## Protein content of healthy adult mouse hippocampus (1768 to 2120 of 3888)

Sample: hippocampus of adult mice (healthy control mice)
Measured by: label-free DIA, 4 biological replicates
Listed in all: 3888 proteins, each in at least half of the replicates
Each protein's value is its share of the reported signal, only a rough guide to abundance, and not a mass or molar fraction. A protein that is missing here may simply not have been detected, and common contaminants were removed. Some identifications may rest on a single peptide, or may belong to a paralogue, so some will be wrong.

Gene	Accession	Protein name	Amount (ppm)
Iars1	Q8BU30	Isoleucine--tRNA ligase, cytoplasmic	61
Trim32	Q8CH72	E3 ubiquitin-protein ligase TRIM32	61
Gdpd1	Q9CRY7	Lysophospholipase D GDPD1	61
Pou5f1	P20263	POU domain, class 5, transcription factor 1	61
Sms	P97355	Spermine synthase	61
Drg2	Q9QXB9	Developmentally-regulated GTP-binding protein 2	61
Micu3	Q9CTY5	Calcium uptake protein 3, mitochondrial	61
Mtdh	Q80WJ7	Protein LYRIC	61
Snx2	Q9CWK8	Sorting nexin-2	61
Mtnd4	P03911	NADH-ubiquinone oxidoreductase chain 4	61
Ermn	Q5EBJ4	Ermin	61
Ca4	Q64444	Carbonic anhydrase 4	61
Armc6	Q8BNU0	Armadillo repeat-containing protein 6	61
Macf1	Q9QXZ0	Microtubule-actin cross-linking factor 1, isoforms 1/2/3/4	61
Psme1	P97371	Proteasome activator complex subunit 1	61
Bax	Q07813	Apoptosis regulator BAX	61
Me2	Q99KE1	NAD-dependent malic enzyme, mitochondrial	61
Snrpf	P62307	Small nuclear ribonucleoprotein F	61
Rab8b	P61028	Ras-related protein Rab-8B	61
Pcp4l1	Q6W8Q3	Purkinje cell protein 4-like protein 1	60
Pitpnm2	Q6ZPQ6	Membrane-associated phosphatidylinositol transfer protein 2	60
Myadm	O35682	Myeloid-associated differentiation marker	60
Serinc1	Q9QZI8	Serine incorporator 1	60
Lsm7	Q9CQQ8	U6 snRNA-associated Sm-like protein LSm7	60
Gucy1b1	O54865	Guanylate cyclase soluble subunit beta-1	60
Gga1	Q8R0H9	ADP-ribosylation factor-binding protein GGA1	60
Arrb1	Q8BWG8	Beta-arrestin-1	60
Blvrb	Q923D2	Flavin reductase (NADPH)	60
Rbm25	B2RY56	RNA-binding protein 25	60
Aldh3a2	P47740	Aldehyde dehydrogenase family 3 member A2	60
Bles03	Q8VD62	UPF0696 protein C11orf68 homolog	60
Psmd14	O35593	26S proteasome non-ATPase regulatory subunit 14	60
Api5	O35841	Apoptosis inhibitor 5	60
Rras2	P62071	Ras-related protein R-Ras2	59
Lgals1	P16045	Galectin-1	59
Rgs14	P97492	Regulator of G-protein signaling 14	59
Psph	Q99LS3	Phosphoserine phosphatase	59
Celf1	P28659	CUGBP Elav-like family member 1	59
Adgrb3	Q80ZF8	Adhesion G protein-coupled receptor B3	59
Fkbp1b	Q9Z2I2	Peptidyl-prolyl cis-trans isomerase FKBP1B	59
Tmem14c	Q9CQN6	Transmembrane protein 14C	59
Ap1s1	P61967	AP-1 complex subunit sigma-1A	59
Nampt	Q99KQ4	Nicotinamide phosphoribosyltransferase	59
Elavl4	Q61701	ELAV-like protein 4	59
Snx1	Q9WV80	Sorting nexin-1	59
Cyp46a1	Q9WVK8	Cholesterol 24-hydroxylase	59
Exoc7	O35250	Exocyst complex component 7	59
Nudt2	P56380	Bis(5'-nucleosyl)-tetraphosphatase [asymmetrical]	59
Ppfia2	Q8BSS9	Liprin-alpha-2	59
Ddi2	A2ADY9	Protein DDI1 homolog 2	59
Arfip2	Q8K221	Arfaptin-2	59
Rgs7bp	Q8BQP9	Regulator of G-protein signaling 7-binding protein	59
Hdgf	P51859	Hepatoma-derived growth factor	59
Shank2	Q80Z38	SH3 and multiple ankyrin repeat domains protein 2	58
Hdac2	P70288	Histone deacetylase 2	58
C2cd2l	Q80X80	Phospholipid transfer protein C2CD2L	58
Aplp1	Q03157	Amyloid beta precursor like protein 1	58
Ppp6c	Q9CQR6	Serine/threonine-protein phosphatase 6 catalytic subunit	58
Sik3	Q6P4S6	Serine/threonine-protein kinase SIK3	58
Scp2	P32020	Sterol carrier protein 2	58
Atp6v0c	P63082	V-type proton ATPase 16 kDa proteolipid subunit c	58
Ppp2cb	P62715	Serine/threonine-protein phosphatase 2A catalytic subunit beta isoform	58
EIF3E	P60228	Eukaryotic translation initiation factor 3 subunit E	58
Ube2i	P63280	SUMO-conjugating enzyme UBC9	58
Srrm2	Q8BTI8	Serine/arginine repetitive matrix protein 2	58
Cryz	P47199	Quinone oxidoreductase	58
Alyref	O08583	THO complex subunit 4	58
Mrtfb	P59759	Myocardin-related transcription factor B	58
Coq6	Q8R1S0	Ubiquinone biosynthesis monooxygenase COQ6, mitochondrial	58
Ksr1	Q61097	Kinase suppressor of Ras 1	58
Cyb5a	P56395	Cytochrome b5	58
Nrp2	O35375	Neuropilin-2	58
Carhsp1	Q9CR86	Calcium-regulated heat stable protein 1	58
Lyplal1	Q3UFF7	Lysophospholipase-like protein 1	58
Stam	P70297	Signal transducing adapter molecule 1	57
F3	P20352	Tissue factor	57
Ankfy1	Q810B6	Rabankyrin-5	57
Clstn1	Q9EPL2	Calsyntenin-1	57
Vps52	Q8C754	Vacuolar protein sorting-associated protein 52 homolog	57
Tnks1bp1	P58871	182 kDa tankyrase-1-binding protein	57
Capn5	O08688	Calpain-5	57
Arsb	P50429	Arylsulfatase B	57
Pgrmc2	Q80UU9	Membrane-associated progesterone receptor component 2	57
Rraga	Q80X95	Ras-related GTP-binding protein A	57
Vgf	Q0VGU4	Neurosecretory protein VGF	57
Sec14l2	Q99J08	SEC14-like protein 2	57
Strn3	Q9ERG2	Striatin-3	57
Kpna6	O35345	Importin subunit alpha-7	57
Tsc22d1	P62500	TSC22 domain family protein 1	56
Armc1	Q9D7A8	Armadillo repeat-containing protein 1	56
Atp9a	O70228	Probable phospholipid-transporting ATPase IIA	56
Hapln2	Q9ESM3	Hyaluronan and proteoglycan link protein 2	56
Dagla	Q6WQJ1	Diacylglycerol lipase-alpha	56
Celf4	Q7TSY6	CUGBP Elav-like family member 4	56
Plaa	P27612	Phospholipase A-2-activating protein	56
Slc25a20	Q9Z2Z6	Mitochondrial carnitine/acylcarnitine carrier protein	56
Armc8	Q9DBR3	Armadillo repeat-containing protein 8	56
Slc30a9	Q5IRJ6	Proton-coupled zinc antiporter SLC30A9, mitochondrial	56
Prkar2a	P12367	cAMP-dependent protein kinase type II-alpha regulatory subunit	56
Thrap3	Q569Z6	Thyroid hormone receptor-associated protein 3	56
Sez6l	Q6P1D5	Seizure 6-like protein	56
Inpp4a	Q9EPW0	Inositol polyphosphate-4-phosphatase type I A	56
Sdhc	Q9CZB0	Succinate dehydrogenase cytochrome b560 subunit, mitochondrial	56
Xpo7	Q9EPK7	Exportin-7	56
Cul2	Q9D4H8	Cullin-2	56
Dnaja4	Q9JMC3	DnaJ homolog subfamily A member 4	56
Rpl10a	P53026	Large ribosomal subunit protein uL1	56
Ndufa3	Q9CQ91	NADH dehydrogenase [ubiquinone] 1 alpha subcomplex subunit 3	55
Timm44	O35857	Mitochondrial import inner membrane translocase subunit TIM44	55
Uba2	Q9Z1F9	SUMO-activating enzyme subunit 2	55
Acss1	Q99NB1	Acetyl-coenzyme A synthetase 2-like, mitochondrial	55
Arpc1b	Q9WV32	Actin-related protein 2/3 complex subunit 1B	55
U2af1	Q9D883	Splicing factor U2AF 35 kDa subunit	55
Cnbp	P53996	CCHC-type zinc finger nucleic acid binding protein	55
Fbxo41	Q6NS60	F-box only protein 41	55
Magi2	Q9WVQ1	Membrane-associated guanylate kinase, WW and PDZ domain-containing protein 2	55
Khdrbs3	Q9R226	KH domain-containing, RNA-binding, signal transduction-associated protein 3	55
KCNA2	P16389	Potassium voltage-gated channel subfamily A member 2	55
Map1lc3b	Q9CQV6	Microtubule-associated protein 1 light chain 3 beta	55
Gabarapl1	Q8R3R8	Gamma-aminobutyric acid receptor-associated protein-like 1	55
GOLGA7B	Q9D428	Golgin subfamily A member 7B	55
Cacybp	Q9CXW3	Calcyclin-binding protein	55
Pdcd10	Q8VE70	Programmed cell death protein 10	55
Acy1	Q99JW2	Aminoacylase-1	55
Gss	P51855	Glutathione synthetase	55
Armc10	Q9D0L7	Armadillo repeat-containing protein 10	55
Ist1	Q9CX00	IST1 homolog	55
Cmas	Q99KK2	N-acylneuraminate cytidylyltransferase	55
Pdia4	P08003	Protein disulfide-isomerase A4	54
Homer3	Q99JP6	Homer protein homolog 3	54
Denr	Q9CQJ6	Density-regulated protein	54
Strap	Q9Z1Z2	Serine-threonine kinase receptor-associated protein	54
Rps24	P62849	Small ribosomal subunit protein eS24	54
Gcdh	Q60759	Glutaryl-CoA dehydrogenase, mitochondrial	54
Rpl34	Q9D1R9	Large ribosomal subunit protein eL34	54
Krt8	P11679	Keratin, type II cytoskeletal 8	54
Psmb3	Q9R1P1	Proteasome subunit beta type-3	54
Ppm1f	Q8CGA0	Protein phosphatase 1F	54
Pqbp1	Q91VJ5	Polyglutamine-binding protein 1	54
Cbx3	P23198	Chromobox protein homolog 3	54
Coasy	Q9DBL7	Bifunctional coenzyme A synthase	54
Bcl2l13	P59017	Bcl-2-like protein 13	54
Rin1	Q921Q7	Ras and Rab interactor 1	54
Dync1i2	O88487	Cytoplasmic dynein 1 intermediate chain 2	54
U2af2	P26369	Splicing factor U2AF 65 kDa subunit	54
Cryl1	Q99KP3	Lambda-crystallin homolog	54
Rimbp2	Q80U40	RIMS-binding protein 2	54
Aplp2	Q06335	Amyloid beta precursor like protein 2	54
Frrs1l	B1AXV0	DOMON domain-containing protein FRRS1L	53
Abhd16a	Q9Z1Q2	Phosphatidylserine lipase ABHD16A	53
Clcn3	P51791	H(+)/Cl(-) exchange transporter 3	53
Aldh1a1	P24549	Aldehyde dehydrogenase 1A1	53
Opalin	Q7M750	Opalin	53
Crkl	P47941	Crk-like protein	53
Hagh	Q99KB8	Hydroxyacylglutathione hydrolase, mitochondrial	53
Bclaf1	Q8K019	Bcl-2-associated transcription factor 1	53
Rcn2	Q8BP92	Reticulocalbin-2	53
Ccdc6	D3YZP9	Coiled-coil domain-containing protein 6	53
Get4	Q9D1H7	Golgi to ER traffic protein 4 homolog	53
Alad	P10518	Delta-aminolevulinic acid dehydratase	53
Ociad1	Q9CRD0	OCIA domain-containing protein 1	53
Gak	Q99KY4	Cyclin-G-associated kinase	53
Apex1	P28352	DNA repair nuclease/redox regulator APEX1	53
Snu13	Q9D0T1	NHP2-like protein 1	53
Gng5	Q80SZ7	Guanine nucleotide-binding protein G(I)/G(S)/G(O) subunit gamma-5	53
Tspan7	Q62283	Tetraspanin-7	53
Dcps	Q9DAR7	m7GpppX diphosphatase	53
Tspan9	Q8BJU2	Tetraspanin-9	53
Nap1l1	P28656	Nucleosome assembly protein 1-like 1	53
Rab3gap1	Q80UJ7	Rab3 GTPase-activating protein catalytic subunit	52
Rpl37a	P61514	Large ribosomal subunit protein eL43	52
Scn2b	Q56A07	Sodium channel regulatory subunit beta-2	52
Hnrnph2	P70333	Heterogeneous nuclear ribonucleoprotein H2	52
Sf3b4	Q8QZY9	Splicing factor 3B subunit 4	52
Nudt21	Q9CQF3	Cleavage and polyadenylation specificity factor subunit 5	52
Preb	Q9WUQ2	Guanine nucleotide-exchange factor SEC12	52
Htra2	Q9JIY5	Serine protease HTRA2, mitochondrial	52
Vps45	P97390	Vacuolar protein sorting-associated protein 45	52
Hmgcl	P38060	Hydroxymethylglutaryl-CoA lyase, mitochondrial	52
Dynlt3	P56387	Dynein light chain Tctex-type 3	52
Iqgap2	Q3UQ44	Ras GTPase-activating-like protein IQGAP2	52
Asl	Q91YI0	Argininosuccinate lyase	52
L2hgdh	Q91YP0	L-2-hydroxyglutarate dehydrogenase, mitochondrial	52
Cpne1	Q8C166	Copine-1	52
Arl6ip1	Q9JKW0	ADP-ribosylation factor-like protein 6-interacting protein 1	52
Itsn1	Q9Z0R4	Intersectin-1	51
Gpr37	Q9QY42	Prosaposin receptor GPR37	51
Araf	P04627	Serine/threonine-protein kinase A-Raf	51
Snrpg	P62309	Small nuclear ribonucleoprotein G	51
Bub3	Q9WVA3	Mitotic checkpoint protein BUB3	51
Sh3gl1	Q62419	Endophilin-A2	51
Rab30	Q923S9	Ras-related protein Rab-30	51
Crat	P47934	Carnitine O-acetyltransferase	51
Cul5	Q9D5V5	Cullin-5	51
Eml2	Q7TNG5	Echinoderm microtubule-associated protein-like 2	51
F8a1	Q00558	40-kDa huntingtin-associated protein	51
Rpl21	O09167	Large ribosomal subunit protein eL21	51
Acads	Q07417	Short-chain specific acyl-CoA dehydrogenase, mitochondrial	51
Ppp1r1b	Q60829	Protein phosphatase 1 regulatory subunit 1B	51
Pcyox1l	Q8C7K6	Prenylcysteine oxidase 1-like	51
Eif1ax	Q8BMJ3	Eukaryotic translation initiation factor 1A, X-chromosomal	51
Rnf14	Q9JI90	E3 ubiquitin-protein ligase RNF14	51
Tecpr1	Q80VP0	Tectonin beta-propeller repeat-containing protein 1	51
Llgl1	Q80Y17	Lethal(2) giant larvae protein homolog 1	51
Psmd12	Q9D8W5	26S proteasome non-ATPase regulatory subunit 12	51
Pcyt2	Q922E4	Ethanolamine-phosphate cytidylyltransferase	51
Actr10	Q9QZB7	Actin-related protein 10	50
Nif3l1	Q9EQ80	NIF3-like protein 1	50
Serpina1d	Q00897	Alpha-1-antitrypsin 1-4	50
Taok1	Q5F2E8	Serine/threonine-protein kinase TAO1	50
Ado	Q6PDY2	2-aminoethanethiol dioxygenase	50
Rnf7	Q9WTZ1	RING-box protein 2	50
Dctn5	Q9QZB9	Dynactin subunit 5	50
Chrm1	P12657	Muscarinic acetylcholine receptor M1	50
Hmgcs1	Q8JZK9	Hydroxymethylglutaryl-CoA synthase, cytoplasmic	50
Arfgef3	Q3UGY8	Brefeldin A-inhibited guanine nucleotide-exchange protein 3	50
Btbd17	Q9DB72	BTB/POZ domain-containing protein 17	50
Hdlbp	Q8VDJ3	Vigilin	50
Clcn4	Q61418	H(+)/Cl(-) exchange transporter 4	50
Them4	Q3UUI3	Acyl-coenzyme A thioesterase THEM4	50
Aldh18a1	Q9Z110	Delta-1-pyrroline-5-carboxylate synthase	50
Mrrf	Q9D6S7	Ribosome-recycling factor, mitochondrial	50
Sipa1l1	Q8C0T5	Signal-induced proliferation-associated 1-like protein 1	50
Dtna	Q9D2N4	Dystrobrevin alpha	50
Astn1	Q61137	Astrotactin-1	50
Hmgn1	P18608	Non-histone chromosomal protein HMG-14	50
Nagk	Q9QZ08	N-acetyl-D-glucosamine kinase	50
Ctnnd1	P30999	Catenin delta-1	49
Ap3s2	Q8BSZ2	AP-3 complex subunit sigma-2	49
Osbpl8	B9EJ86	Oxysterol-binding protein-related protein 8	49
Acap2	Q6ZQK5	Arf-GAP with coiled-coil, ANK repeat and PH domain-containing protein 2	49
Asah1	Q9WV54	Acid ceramidase	49
Adissp	Q9D1K7	Adipose-secreted signaling protein	49
Pmm1	O35621	Phosphomannomutase 1	49
Ntrk2	P15209	BDNF/NT-3 growth factors receptor	49
Tusc3	Q8BTV1	Dolichyl-diphosphooligosaccharide--protein glycosyltransferase subunit TUSC3	49
Snrpd1	P62315	Small nuclear ribonucleoprotein Sm D1	49
Fkbp3	Q62446	Peptidyl-prolyl cis-trans isomerase FKBP3	49
Gnpda1	O88958	Glucosamine-6-phosphate deaminase 1	49
Ruvbl1	P60122	RuvB-like 1	49
Shisa4	Q8CA71	Protein shisa-4	49
Itpr1	P11881	Inositol 1,4,5-trisphosphate-gated calcium channel ITPR1	49
Hccs	P53702	Holocytochrome c-type synthase	49
Mccc2	Q3ULD5	Methylcrotonoyl-CoA carboxylase beta chain, mitochondrial	49
Bri3bp	Q8BXV2	BRI3-binding protein	49
Slc9a1	Q61165	Sodium/hydrogen exchanger 1	49
Romo1	P60603	Reactive oxygen species modulator 1	49
H3-5/H3-3a	P02301	Histone H3.3C	49
Sf3b1	Q99NB9	Splicing factor 3B subunit 1	49
Tomm34	Q9CYG7	Mitochondrial import receptor subunit TOM34	49
Gnb4	P29387	Guanine nucleotide-binding protein subunit beta-4	49
Mtnd1	P03888	NADH-ubiquinone oxidoreductase chain 1	48
Nomo1	Q6GQT9	BOS complex subunit NOMO1	48
Eif3l	Q8QZY1	Eukaryotic translation initiation factor 3 subunit L	48
Q8C3W1	Q8C3W1	Uncharacterized protein C1orf198 homolog	48
Erp44	Q9D1Q6	Endoplasmic reticulum resident protein 44	48
Rpl24	Q8BP67	Large ribosomal subunit protein eL24	48
Clec2l	P0C7M9	C-type lectin domain family 2 member L	48
Sypl1	O09117	Synaptophysin-like protein 1	48
Mecp2	Q9Z2D6	Methyl-CpG-binding protein 2	48
Limd2	Q8BGB5	LIM domain-containing protein 2	48
Ckap5	A2AGT5	Cytoskeleton-associated protein 5	48
Wdfy1	E9Q4P1	WD repeat and FYVE domain-containing protein 1	48
Sf1	Q64213	Splicing factor 1	48
Vps53	Q8CCB4	Vacuolar protein sorting-associated protein 53 homolog	48
Grm1	P97772	Metabotropic glutamate receptor 1	47
Ndel1	Q9ERR1	Nuclear distribution protein nudE-like 1	47
Crtc1	Q68ED7	CREB-regulated transcription coactivator 1	47
Pnp	P23492	Purine nucleoside phosphorylase	47
Nos1	Q9Z0J4	Nitric oxide synthase 1	47
Smpd3	Q9JJY3	Sphingomyelin phosphodiesterase 3	47
Pfdn5	Q9WU28	Prefoldin subunit 5	47
Clptm1	Q8VBZ3	Putative lipid scramblase CLPTM1	47
Stxbp6	Q8R3T5	Syntaxin-binding protein 6	47
Tmem201	A2A8U2	Transmembrane protein 201	47
Tmem256	Q5F285	Transmembrane protein 256	47
Myo1d	Q5SYD0	Unconventional myosin-Id	47
Eif2b5	Q8CHW4	Translation initiation factor eIF2B subunit epsilon	47
Cacng2	O88602	Voltage-dependent calcium channel gamma-2 subunit	47
Abcd3	P55096	ATP-binding cassette sub-family D member 3	47
Rcan1	Q9JHG6	Calcipressin-1	47
Otud6b	Q8K2H2	Deubiquitinase OTUD6B	47
Rdx	P26043	Radixin	47
Hmox2	O70252	Heme oxygenase 2	47
Nt5c2	Q3V1L4	Cytosolic purine 5'-nucleotidase	47
ETF1	P62495	Eukaryotic peptide chain release factor subunit 1	47
Grcc10	O35127	Protein C10	47
Cisd3	B1AR13	CDGSH iron-sulfur domain-containing protein 3, mitochondrial	47
Aldh4a1	Q8CHT0	Delta-1-pyrroline-5-carboxylate dehydrogenase, mitochondrial	47
Pdk1	Q8BFP9	[Pyruvate dehydrogenase (acetyl-transferring)] kinase isozyme 1, mitochondrial	47
Mtco1	P00397	Cytochrome c oxidase subunit 1	47
Slc6a7	Q6PGE7	Sodium-dependent proline transporter	47
Tpm4	Q6IRU2	Tropomyosin alpha-4 chain	47
C1qb	P14106	Complement C1q subcomponent subunit B	47
Cept1	Q8BGS7	Choline/ethanolaminephosphotransferase 1	47
Ago1	Q8CJG1	Protein argonaute-1	46
Anp32b	Q9EST5	Acidic leucine-rich nuclear phosphoprotein 32 family member B	46
Coro2a	Q8C0P5	Coronin-2A	46
Stmn2	P55821	Stathmin-2	46
Stmn3	O70166	Stathmin-3	46
Usp46	P62069	Ubiquitin carboxyl-terminal hydrolase 46	46
Gabra2	P26048	Gamma-aminobutyric acid receptor subunit alpha-2	46
Kcnj10	Q9JM63	ATP-sensitive inward rectifier potassium channel 10	46
Txndc9	Q9CQ79	Thioredoxin domain-containing protein 9	46
Tpp1	O89023	Tripeptidyl-peptidase 1	46
Hpx	Q91X72	Hemopexin	46
Nucks1	Q80XU3	Nuclear ubiquitous casein and cyclin-dependent kinase substrate 1	46
Ptgr3	Q8BGC4	Prostaglandin reductase-3	46
Cul1	Q9WTX6	Cullin-1	46
Cep170b	Q80U49	Centrosomal protein of 170 kDa protein B	46
S1pr1	O08530	Sphingosine 1-phosphate receptor 1	46
Rasgrf1	P27671	Ras-specific guanine nucleotide-releasing factor 1	46
Fhl1	P97447	Four and a half LIM domains protein 1	46
Paip1	Q8VE62	Polyadenylate-binding protein-interacting protein 1	46
Prkaa1	P54645	5'-AMP-activated protein kinase catalytic subunit alpha-1	46
Hsdl1	Q8BTX9	Inactive hydroxysteroid dehydrogenase-like protein 1	46
Dgkz	Q80UP3	Diacylglycerol kinase zeta	46
Wasf3	Q8VHI6	Actin-binding protein WASF3	45
Slc25a46	Q9CQS4	Mitochondrial outer membrane protein SLC25A46	45
Scrn3	Q3TMH2	Secernin-3	45
Setd7	Q8VHL1	Histone-lysine N-methyltransferase SETD7	45
Exoc5	Q3TPX4	Exocyst complex component 5	45
Acsl3	Q9CZW4	Fatty acid CoA ligase Acsl3	45
Tiprl	Q8BH58	TIP41-like protein	45
Ostc	Q78XF5	Oligosaccharyltransferase complex subunit OSTC	45
Ppp2r2d	Q925E7	Serine/threonine-protein phosphatase 2A 55 kDa regulatory subunit B delta isoform	45
Ubl4a	P21126	Ubiquitin-like protein 4A	45
Pllp	Q9DCU2	Plasmolipin	45
Tcea1	P10711	Transcription elongation factor A protein 1	45
Cd38	P56528	ADP-ribosyl cyclase/cyclic ADP-ribose hydrolase 1	45
Clic6	Q8BHB9	Chloride intracellular channel protein 6	45
Cx3cl1	O35188	Fractalkine	45
Purg	Q8R4E6	Purine-rich element-binding protein gamma	44
Hypk	Q9CR41	Huntingtin-interacting protein K	44
Exoc3	Q6KAR6	Exocyst complex component 3	44
Serpina1a/Serpina1c	P07758	Alpha-1-antitrypsin 1-1	44
Csnk1a1	Q8BK63	Casein kinase I isoform alpha	44
Thnsl1	Q8BH55	Threonine synthase-like 1	44
Slc44a2	Q8BY89	Choline transporter-like protein 2	44
Fsd1	Q7TPM6	Fibronectin type III and SPRY domain-containing protein 1	44
Stk39	Q9Z1W9	STE20/SPS1-related proline-alanine-rich protein kinase	44
Sec61g	P60060	Protein transport protein Sec61 subunit gamma	44
Cryzl1	Q921W4	Quinone oxidoreductase-like protein 1	44
Stx17	Q9D0I4	Syntaxin-17	44
Slc1a1	P51906	Excitatory amino acid transporter 3	44
Gaa	P70699	Lysosomal alpha-glucosidase	44
Upf1	Q9EPU0	Regulator of nonsense transcripts 1	44
Slc27a1	Q60714	Long-chain fatty acid transport protein 1	44
Tnik	P83510	Traf2 and NCK-interacting protein kinase	44
Cars1	Q9ER72	Cysteine--tRNA ligase, cytoplasmic	44
Cygb	Q9CX80	Cytoglobin	44
Padi2	Q08642	Protein-arginine deiminase type-2	44
Sec61b	Q9CQS8	Protein transport protein Sec61 subunit beta	43